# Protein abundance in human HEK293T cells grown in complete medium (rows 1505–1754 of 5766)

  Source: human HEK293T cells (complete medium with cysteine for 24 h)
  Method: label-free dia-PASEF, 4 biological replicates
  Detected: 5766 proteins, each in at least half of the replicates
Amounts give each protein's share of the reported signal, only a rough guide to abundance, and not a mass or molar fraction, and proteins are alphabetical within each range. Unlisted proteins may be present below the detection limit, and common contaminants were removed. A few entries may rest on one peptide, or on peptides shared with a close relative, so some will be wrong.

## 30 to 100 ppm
  AAK1
  AARS1
  ACBD3
  ACTR3
  ADI1
  ADSS2
  AHSA1
  AKAP8L
  AKR1A1
  ALDH9A1
  ANKHD1
  ANLN
  AP3S1
  ARCN1
  ARHGEF2
  ATXN1L
  AVEN
  BDP1
  BLOC1S3
  BOP1
  BPTF
  BRD8
  BRK1
  CBL
  CBR3
  CC2D1A
  CCDC91
  CD276
  CDC42EP1
  CDCA5
  CDK11B
  CDK12
  CDK2AP1
  CDKN2AIPNL
  CDKN2C
  CEP55
  CGN
  CHP1
  CHRAC1
  CHURC1
  CIP2A
  CITED1
  CKAP2
  CLASRP
  CLIC4
  CNPY4
  COA5
  COMT
  COPB2
  CSDE1
  CSNK2B
  CTCF
  CTR9
  CTTNBP2NL
  CWC25
  CWC27
  CWF19L2
  DCP1B
  DCTN6
  DDB1
  DDX1
  DDX19A
  DDX46
  DNAJB11
  DNAJB12
  DNAJC17
  DNAJC2
  DNAJC7
  DYNC1LI1
  DYNLL1
  E2F4
  EBNA1BP2
  EEF1E1
  EIF3C
  EIF3H
  EMC8
  EPS15
  ERO1A
  ERVK3-1
  EYA3
  FAM162A
  FAM168B
  FAM32A
  FASN
  FBL
  FNBP1
  FYCO1
  GARS1
  GATAD2A
  GCC2
  GPKOW
  GSKIP
  GTF2F2
  GTF2H5
  GTSE1
  HAUS6
  HEXB
  HOOK3
  IFT22
  IGF2R
  ILF2
  INCENP
  IQGAP1
  ITGB1
  ITPA
  KIAA1143
  KIDINS220
  KLC2
  KPNA1
  KPNA2
  LAMB1
  LGMN
  LIN52
  LMAN1
  LSM14B
  LUZP1
  LYN
  LYRM7
  MAPRE2
  MASTL
  MAVS
  MBD1
  MCM6
  MCM7
  MED10
  METAP2
  METTL3
  MPDZ
  MPHOSPH8
  MRPL32
  MRPS28
  MSRB2
  MYDGF
  MYL6B
  MYO1B
  MZT1
  NAA15
  NAA38
  NAPG
  NBN
  NDRG1
  NDUFS5
  NFATC2IP
  NFX1
  NOL8
  NOTCH2
  NRF1
  NSRP1
  NUDT3
  NUDT9
  NUP43
  OAT
  OCLN
  OS9
  OTUB1
  OTUD6B
  OXSR1
  PACSIN2
  PAK2
  PARG
  PAXBP1
  PBXIP1
  PDLIM3
  PHF3
  PITPNB
  PJA2
  POLD1
  POLR1H
  POLR2M
  POLR3K
  POMP
  PPFIA1
  PPP2R1A
  PPP4R2
  PRKAR2A
  PSMA3
  PSMD11
  PSMD6
  PTBP2
  PTPN11
  PTTG1
  RAB11FIP1
  RABGAP1
  RAD21
  RANGRF
  RBBP6
  RBFOX2
  RBM42
  RBM4B
  RNF220
  RNF7
  RNPS1
  RPAP3
  RPL18
  RPL21
  RPL3
  RPS11
  RPS27
  RSF1
  RSRC2
  RTCB
  SDHAF2
  SEC13
  SETD2
  SLC12A2
  SLC4A2
  SLC7A5
  SLU7
  SNCG
  SNRPB
  SNRPB2
  SPCS2
  SPDL1
  SPINDOC
  SRA1
  SRCAP
  SSR4
  STAM2
  STRN4
  SUGP2
  SYPL1
  TAF7
  TCEAL8
  TFIP11
  TMEM237
  TMEM43
  TMX1
  TOMM34
  TOP2B
  TUBB2B
  TUFM
  TXLNG
  UBE2K
  UBE2V1
  USP14
  UTRN
  VAMP3
  VAT1
  VDAC3
  VIRMA
  VPS72
  WASF1
  WASL
  ZC3H18
  ZCCHC9
  ZFAND5
  ZFYVE16
  ZNF318
  ZNF346
  ZNHIT3